Arabidopsis thaliana PATROL1 (Protein unc-13 homolog)

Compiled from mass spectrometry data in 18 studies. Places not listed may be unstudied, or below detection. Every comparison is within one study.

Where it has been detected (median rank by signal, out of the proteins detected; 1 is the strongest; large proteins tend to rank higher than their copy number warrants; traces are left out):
* seedling; no. 2000 of 4900 (5 studies, 1400 to 4400)
* root; no. 2400 of 6600 (5 studies, 1600 to 3100)
* cell suspension culture; no. 2100 of 4800 (1 study)
* mature pollen; no. 2000 of 3700 (1 study)
* shoot; no. 3100 of 6100 (2 studies, 2800 to 3500)
* whole plant; no. 4400 of 10000 (1 study)
* seed; no. 4300 of 7800 (1 study)

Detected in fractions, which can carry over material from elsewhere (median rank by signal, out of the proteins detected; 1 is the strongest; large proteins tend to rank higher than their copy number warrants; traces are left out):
* cultured cells, clathrin-coated vesicles; no. 290 of 3400 (1 study)

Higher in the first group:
* imbibed (48 h) vs freshly harvested seeds, polysomal fraction, in seeds of Arabidopsis thaliana accession Col-0: 3.3-fold (n=3)
* heterozygous uS10c deletion vs wild type, in 3-day-old Arabidopsis thaliana seedlings: 4-fold (n=3)

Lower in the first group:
* Cvi-0 vs Col-0, imbibed seeds, monosomal fraction, in seeds of Arabidopsis thaliana accession Cvi-0 vs seeds of Arabidopsis thaliana accession Col-0: 2-fold (n=3)
* Cvi-0 vs Col-0, imbibed seeds, polysomal fraction, in seeds of Arabidopsis thaliana accession Cvi-0 vs seeds of Arabidopsis thaliana accession Col-0: 2-fold (n=3)
* nitrogen starvation vs control with nitrogen, in atg5 knockout, in Arabidopsis thaliana plants: 3.8-fold (n=4)
* nitrogen starvation vs control with nitrogen, in atg7 knockout, in Arabidopsis thaliana plants: 2.5-fold (n=4)
* nitrogen starvation vs control with nitrogen, in atg8 nine-gene mutant, in Arabidopsis thaliana plants: 2.4-fold (n=4)

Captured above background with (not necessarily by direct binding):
* TurboID-YFP-LTI6b pull-down vs untagged rhm1-1 background, in streptavidin pull-downs from biotin-treated rhm1-1 mutant seedlings expressing TurboID-YFP-LTI6b vs streptavidin pull-downs from biotin-treated rhm1-1 mutant seedlings without TurboID construct: 6.6-fold (n=3)